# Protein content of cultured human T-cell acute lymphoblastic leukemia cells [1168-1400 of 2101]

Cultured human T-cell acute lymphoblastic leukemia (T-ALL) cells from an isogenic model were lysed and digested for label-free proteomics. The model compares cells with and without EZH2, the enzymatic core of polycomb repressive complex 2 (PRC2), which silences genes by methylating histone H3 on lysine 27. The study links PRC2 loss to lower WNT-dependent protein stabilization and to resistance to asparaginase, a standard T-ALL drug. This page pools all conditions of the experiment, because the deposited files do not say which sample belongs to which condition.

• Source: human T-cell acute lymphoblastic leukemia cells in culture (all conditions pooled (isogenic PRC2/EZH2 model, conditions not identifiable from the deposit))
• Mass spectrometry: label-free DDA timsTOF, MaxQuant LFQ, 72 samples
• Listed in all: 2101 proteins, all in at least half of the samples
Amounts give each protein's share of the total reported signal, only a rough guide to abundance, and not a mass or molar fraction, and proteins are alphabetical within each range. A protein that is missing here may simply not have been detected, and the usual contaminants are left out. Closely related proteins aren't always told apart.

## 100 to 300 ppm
L-aminoadipate-semialdehyde dehydrogenase-phosphopantetheinyl transferase (AASDHPPT); Cytoplasmic aconitate hydratase (ACO1); Fatty acid CoA ligase Acsl3 (ACSL3); Adenosylhomocysteinase (AHCY); A-kinase anchor protein 8-like (AKAP8L); DCC-interacting protein 13-alpha (APPL1); Adenine phosphoribosyltransferase (APRT); Rho guanine nucleotide exchange factor 2 (ARHGEF2); AT-rich interactive domain-containing protein 1A (ARID1A); AT-rich interactive domain-containing protein 2 (ARID2); Plasma membrane calcium-transporting ATPase 4 (ATP2B4); ATP synthase F(1) complex subunit delta, mitochondrial (ATP5F1D); Aurora kinase B (AURKB); Large proline-rich protein BAG6 (BAG6); BRCA2 and CDKN1A-interacting protein (BCCIP); Cysteine--tRNA ligase, cytoplasmic (CARS1); Coiled-coil domain-containing protein 124 (CCDC124); Anamorsin (CIAPIN1); Protein canopy homolog 2 (CNPY2); Copine-1 (CPNE1); Tyrosine-protein kinase CSK (CSK); C-terminal-binding protein 1 (CTBP1).
Protein CASP (CUX1); NADH-cytochrome b5 reductase 3 (CYB5R3); DAZ-associated protein 1 (DAZAP1); DDB1- and CUL4-associated factor 1 (DCAF1); Dolichyl-diphosphooligosaccharide--protein glycosyltransferase 48 kDa subunit (DDOST); Dihydrolipoyllysine-residue acetyltransferase component of pyruvate dehydrogenase complex, mitochondrial (DLAT); DnaJ homolog subfamily C member 3 (DNAJC3); Cytoplasmic dynein 1 intermediate chain 2 (DYNC1I2); Dynein light chain 1, cytoplasmic (DYNLL1); Enhancer of mRNA-decapping protein 3 (EDC3); Eukaryotic translation initiation factor 2A (EIF2A); Eukaryotic translation initiation factor 2 subunit 2 (EIF2S2); Eukaryotic translation initiation factor 3 subunit M (EIF3M); Eukaryotic translation initiation factor 5 (EIF5); Extended synaptotagmin-1 (ESYT1); Electron transfer flavoprotein subunit alpha, mitochondrial (ETFA); Constitutive coactivator of PPAR-gamma-like protein 1 (FAM120A); Pre-mRNA 3'-end-processing factor FIP1 (FIP1L1); Fibrous sheath-interacting protein 2 (FSIP2); Glutaminase kidney isoform, mitochondrial (GLS); Bifunctional UDP-N-acetylglucosamine 2-epimerase/N-acetylmannosamine kinase (GNE); Golgin subfamily B member 1 (GOLGB1).
Beta-adrenergic receptor kinase 1 (GRK2); Glutathione S-transferase omega-1 (GSTO1); Histone H2A type 2-B (H2AC21); Histone H3.3 (H3-3A); Hydroxyacylglutathione hydrolase, mitochondrial (HAGH); Haloacid dehalogenase-like hydrolase domain-containing 5 (HDHD5); Helicase-like transcription factor (HLTF); Gamma-interferon-inducible protein 16 (IFI16); Inositol monophosphatase 1 (IMPA1); Interferon regulatory factor 2-binding protein 2 (IRF2BP2); Uncharacterized protein KIAA1143 (KIAA1143); Kinesin light chain 1 (KLC1); Importin subunit alpha-3 (KPNA4); Ragulator complex protein LAMTOR1 (LAMTOR1); Leucine-rich repeat and WD repeat-containing protein 1 (LRWD1); Complex III assembly factor LYRM7 (LYRM7); Leucine zipper transcription factor-like protein 1 (LZTFL1); MARCKS-related protein (MARCKSL1); Melanoma inhibitory activity protein 2 (MIA2); Proliferation marker protein Ki-67 (MKI67); Small ribosomal subunit protein mS27 (MRPS27); Small ribosomal subunit protein mS35 (MRPS35).
Metaxin-1 (MTX1); Nucleosome assembly protein 1-like 4 (NAP1L4); Asparaginyl-tRNA synthetase (NARS2); Condensin complex subunit 1 (NCAPD2); BOS complex subunit NCLN (NCLN); NADH dehydrogenase [ubiquinone] 1 alpha subcomplex subunit 10, mitochondrial (NDUFA10); Nitric oxide synthase-interacting protein (NOSIP); NSFL1 cofactor p47 (NSFL1C); Cytosolic purine 5'-nucleotidase (NT5C2); ADP-sugar pyrophosphatase (NUDT5); Nuclear pore membrane glycoprotein 210 (NUP210); Polyadenylate-binding protein 4 (PABPC4); Peroxisomal membrane protein PEX14 (PEX14); Plectin (PLEC); Serine/threonine-protein phosphatase 6 catalytic subunit (PPP6C); Guanine nucleotide-exchange factor SEC12 (PREB); U4/U6 small nuclear ribonucleoprotein Prp31 (PRPF31); Phosphoribosyl pyrophosphate synthase-associated protein 1 (PRPSAP1); Proteasome subunit beta type-10 (PSMB10); Proteasome subunit beta type-2 (PSMB2); 26S proteasome non-ATPase regulatory subunit 10 (PSMD10); Tyrosine-protein phosphatase non-receptor type 1 (PTPN1).
Tyrosine-protein phosphatase non-receptor type 23 (PTPN23); Periodic tryptophan protein 1 homolog (PWP1); Ras-related protein Rab-8B (RAB8B); mRNA export factor RAE1 (RAE1); RNA guanine-N7 methyltransferase activating subunit (RAMAC); RNA-binding protein 10 (RBM10); RNA-binding protein 12 (RBM12); Splicing factor 45 (RBM17); Reticulocalbin-1 (RCN1); Large ribosomal subunit protein eL20 (RPL18A); Large ribosomal subunit protein uL14 (RPL23); Large ribosomal subunit protein eL42 (RPL36A); Large ribosomal subunit protein eL43 (RPL37A); Small ribosomal subunit protein eS26 (RPS26/RPS26P11); RRP12-like protein (RRP12); Sec1 family domain-containing protein 1 (SCFD1); SH2 domain-containing protein 1A (SH2D1A); Adapter SH3BGRL (SH3BGRL); Solute carrier family 35 member E1 (SLC35E1); Sorcin (SRI); Signal recognition particle subunit SRP72 (SRP72); AMSH-like protease (STAMBPL1).
SURP and G-patch domain-containing protein 2 (SUGP2); Tyrosyl-DNA phosphodiesterase 1 (TDP1); Very-long-chain enoyl-CoA reductase (TECR); Telomeric repeat-binding factor 2 (TERF2); TIP41-like protein (TIPRL); Transportin-1 (TNPO1); Telomerase RNA component interacting RNase (TRIR); tRNA (adenine(58)-N(1))-methyltransferase non-catalytic subunit TRM6 (TRMT6); Tumor susceptibility gene 101 protein (TSG101); Tubulin--tyrosine ligase-like protein 12 (TTLL12); Thioredoxin domain-containing protein 17 (TXNDC17); Ubiquitin-conjugating enzyme E2 variant 2 (UBE2V2); UBX domain-containing protein 7 (UBXN7); Ubiquitin carboxyl-terminal hydrolase isozyme L3 (UCHL3); Protein unc-13 homolog D (UNC13D); Cytochrome b-c1 complex subunit 8 (UQCRQ); U3 small nucleolar RNA-associated protein 4 homolog (UTP4); Vesicle-associated membrane protein-associated protein B/C (VAPB); Valine--tRNA ligase (VARS1); Protein virilizer homolog (VIRMA); Serine/threonine-protein kinase VRK1 (VRK1); Ribosome biogenesis protein WDR12 (WDR12).
Zinc finger CCCH domain-containing protein 11A (ZC3H11A); Zinc finger CCCH domain-containing protein 13 (ZC3H13); DBIRD complex subunit ZNF326 (ZNF326).

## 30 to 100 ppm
Short/branched chain specific acyl-CoA dehydrogenase, mitochondrial (ACADSB); Aflatoxin B1 aldehyde reductase member 2 (AKR7A2); Sodium/potassium-transporting ATPase subunit alpha-1 (ATP1A1); Protein BRICK1 (BRK1); Histone-arginine methyltransferase CARM1 (CARM1); Chromobox protein homolog 8 (CBX8); Coiled-coil domain-containing protein 86 (CCDC86); Borealin (CDCA8); Chromosome alignment-maintaining phosphoprotein 1 (CHAMP1); Chromodomain-helicase-DNA-binding protein 2 (CHD2); Charged multivesicular body protein 2a (CHMP2A); Lipid scramblase CLPTM1L (CLPTM1L); Clustered mitochondria protein homolog (CLUH); N-acylneuraminate cytidylyltransferase (CMAS); Cytochrome c oxidase assembly factor 7 (COA7); Catechol O-methyltransferase (COMT); Coatomer subunit gamma-1 (COPG1); COP9 signalosome complex subunit 4 (COPS4); Cytochrome c oxidase subunit 6A1, mitochondrial (COX6A1); DDB1- and CUL4-associated factor 7 (DCAF7); Probable ATP-dependent RNA helicase DDX46 (DDX46).
ATP-dependent RNA helicase DDX54 (DDX54); Density-regulated protein (DENR); DnaJ homolog subfamily B member 1 (DNAJB1); Zinc phosphodiesterase ELAC protein 2 (ELAC2); Transcription and mRNA export factor ENY2 (ENY2); Extended synaptotagmin-2 (ESYT2); Ena/VASP-like protein (EVL); Protein FAM114A2 (FAM114A2); Protein FAM98B (FAM98B); FYN-binding protein 1 (FYB1); GTPase IMAP family member 4 (GIMAP4); GDP-mannose 4,6 dehydratase (GMDS); Golgi SNAP receptor complex member 1 (GOSR1); GTP-binding protein 1 (GTPBP1); Histone deacetylase 2 (HDAC2); Adenosine 5'-monophosphoramidase HINT2 (HINT2); Isocitrate dehydrogenase [NADP] cytoplasmic (IDH1); 2-hydroxyacyl-CoA lyase 2 (ILVBL); Integrator complex subunit 13 (INTS13); Integrator complex subunit 3 (INTS3); Importin-4 (IPO4).
Pre-mRNA-splicing factor ISY1 homolog (ISY1); Lysine-specific demethylase 2A (KDM2A); Kinesin light chain 4 (KLC4/KLC3); Leucyl-cystinyl aminopeptidase (LNPEP); Leukotriene A-4 hydrolase (LTA4H); Cation-dependent mannose-6-phosphate receptor (M6PR); Myc-associated zinc finger protein (MAZ); Mediator of RNA polymerase II transcription subunit 15 (MED15); Malectin (MLEC); M-phase phosphoprotein 8 (MPHOSPH8); Small ribosomal subunit protein uS11m (MRPS11); Small ribosomal subunit protein mS23 (MRPS23); Condensin complex subunit 2 (NCAPH); NADH dehydrogenase [ubiquinone] iron-sulfur protein 4, mitochondrial (NDUFS4); 60S ribosome subunit biogenesis protein NIP7 homolog (NIP7); Neurolysin, mitochondrial (NLN); Nucleolar complex protein 4 homolog (NOC4L); Nucleolar protein 10 (NOL10); Nucleolar MIF4G domain-containing protein 1 (NOM1); Puromycin-sensitive aminopeptidase (NPEPPS); OCIA domain-containing protein 2 (OCIAD2).
Protein PAT1 homolog 1 (PATL1); Phosphoenolpyruvate carboxykinase [GTP], mitochondrial (PCK2); Pyridoxal kinase (PDXK); Peptidyl-prolyl cis-trans isomerase NIMA-interacting 1 (PIN1); DNA-directed RNA polymerase II subunit RPB2 (POLR2B); Suppressor of SWI4 1 homolog (PPAN); Peptidyl-prolyl cis-trans isomerase G (PPIG); Protein phosphatase 1G (PPM1G); Neurabin-2 (PPP1R9B); Serine/threonine-protein phosphatase 5 (PPP5C); Protein arginine N-methyltransferase 5 (PRMT5); Prosaposin (PSAP); Proteasome subunit beta type-9 (PSMB9); 26S proteasome non-ATPase regulatory subunit 13 (PSMD13); Proteasome assembly chaperone 1 (PSMG1); DNA repair protein RAD50 (RAD50); RNA 3'-terminal phosphate cyclase-like protein (RCL1); Replication factor C subunit 2 (RFC2); Large ribosomal subunit protein eL31 (RPL31); Ribosomal RNA processing protein 1 homolog B (RRP1B); Remodeling and spacing factor 1 (RSF1).
Protein S100-A10 (S100A10); Spliceosome associated factor 3, U4/U6 recycling protein (SART3); DNA-binding protein SATB1 (SATB1); SR-related and CTD-associated factor 4 (SCAF4); Sodium bicarbonate cotransporter 3 (SLC4A7); U2 small nuclear ribonucleoprotein A' (SNRPA1); Sorting nexin-5 (SNX5); Signal recognition particle receptor subunit beta (SRPRB); Serine/arginine-rich splicing factor 5 (SRSF5); Cohesin subunit SA-2 (STAG2); Threonine--tRNA ligase 1, cytoplasmic (TARS1); TBC1 domain family member 15 (TBC1D15); THO complex subunit 1 (THOC1); Tumor protein D54 (TPD52L2).